Sus scrofa Eukaryotic translation initiation factor 4E nuclear import factor 1 (EIF4ENIF1)

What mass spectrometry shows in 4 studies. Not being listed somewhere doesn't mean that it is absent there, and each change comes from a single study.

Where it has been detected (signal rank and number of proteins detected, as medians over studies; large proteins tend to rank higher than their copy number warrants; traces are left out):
  oocytes; #880 of 1700 (1 study)
  pancreatic ductal organoids; #4500 of 8300 (1 study)
  anterior pituitary cells; #4500 of 6400 (1 study)
  pancreas; #4800 of 6900 (1 study)